ACS1 (Acetyl-coenzyme A synthetase 1), Saccharomyces cerevisiae

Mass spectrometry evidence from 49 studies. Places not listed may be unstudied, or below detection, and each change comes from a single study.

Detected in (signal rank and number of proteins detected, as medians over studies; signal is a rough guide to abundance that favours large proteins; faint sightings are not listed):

* meiotic cells [#4 of 2600 (1 study)]
* colonies [#250 of 2500 (1 study)]
* cultured cells [#380 of 3000 (37 studies, middle half 42 to 1000)]
* yeast bread (Triticum aestivum with Saccharomyces cerevisiae) [#320 of 1400 (1 study)]

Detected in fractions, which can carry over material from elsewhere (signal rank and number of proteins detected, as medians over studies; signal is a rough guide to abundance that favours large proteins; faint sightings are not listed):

* cultured cells, mitochondria [#730 of 3500 (2 studies, 720 to 740)]

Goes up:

* stationary phase vs logarithmic phase, both in YPD medium — Saccharomyces cerevisiae cells — quantified only in YPD stationary (n=2)
* 5 h vs 0 h in sporulation medium — diploid SK1 budding yeast cells — 2.5x (n=3)
* 10 h vs 0 h in sporulation medium — diploid SK1 budding yeast cells — 2.7x (n=3)
* 4 h at 37 °C vs 25 °C, wild type — BY4741 yeast cells grown in glycerol medium — 6.3x (n=4)
* 48 h vs 24 h of growth, wild type — Saccharomyces cerevisiae whole-cell lysates from liquid culture — 4.8x (n=4)
* 2 h glycerol at 37°C vs glucose, wild type — Saccharomyces cerevisiae BY4741 cells — 32x (n=4)
* pho81 deletion vs wild type, both under phosphate starvation — Saccharomyces cerevisiae W303-derived yeast cells — 1.9x (n=3)
* atg13 pho81 double deletion vs wild type, both under phosphate starvation — Saccharomyces cerevisiae W303-derived yeast cells — 1.9x (n=3)
* ethanol vs glucose as carbon source, wild type — Saccharomyces cerevisiae cells — 8900x (n=4)
* oleate vs glucose as carbon source — whole cells of Saccharomyces cerevisiae strain BY4741 — 82x (n=4)
* glucose starvation in SC medium for 20 h vs exponential growth in glucose medium — haploid Saccharomyces cerevisiae cells grown in SCD medium — 11x (n=4)
* prior heat shock vs no heat shock, 1 h glucose starvation — haploid Saccharomyces cerevisiae cells grown in SCD medium — 3.1x (n=4)
* prior heat shock vs no heat shock, 1 h glucose starvation with antimycin A — haploid Saccharomyces cerevisiae cells grown in SCD medium — 2.1x (n=4)

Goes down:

* nitrogen limitation (C/N 30) vs carbon limitation — Saccharomyces cerevisiae chemostat cultures at dilution rate 0.2 per hour — 54x (n=2)
* nitrogen limitation (C/N 50) vs carbon limitation — Saccharomyces cerevisiae chemostat cultures at dilution rate 0.2 per hour — 87x (n=2)
* nitrogen limitation (C/N 115) vs carbon limitation — Saccharomyces cerevisiae chemostat cultures at dilution rate 0.2 per hour — 76x (n=2)
* two-compartment scale-down system with glucose gradients vs single well-mixed chemostat — glucose-limited chemostat cultures of Saccharomyces cerevisiae CEN.PK113-7D — 1.6x (n=18)
* ups1Δ vs wild type — Saccharomyces cerevisiae cells grown in synthetic complete glucose medium — 1.6x (n=4)
* glycerol-evolved clones vs parental strain, grown in the glycerol evolution medium — diploid wine yeast Saccharomyces cerevisiae cultures grown in the glycerol evolution medium (glycerol, phenylalanine, threonine) — 2.3x (n=3)
* 2 h recovery vs YPE growth, wild type — Saccharomyces cerevisiae cells — 3.7x (n=3)
* PMR1 deletion vs wild type — Saccharomyces cerevisiae cells grown on synthetic minimal glucose medium for 24 h — 1.4x (n=3)
* antimycin A vs no antimycin A, 20 h glucose starvation — haploid Saccharomyces cerevisiae cells grown in SCD medium — 14x (n=4)

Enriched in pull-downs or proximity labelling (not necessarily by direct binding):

* HA-Gid11 pull-down vs untagged control, cells grown on ethanol — anti-HA pull-downs from Saccharomyces cerevisiae cells grown on ethanol — 2.4x (n=4)
* Phb2-FLAG pull-down vs untagged wild-type control, LDS elution — anti-FLAG pull-downs from lysed mitochondria of Saccharomyces cerevisiae — quantified only in Phb2-FLAG (n=3)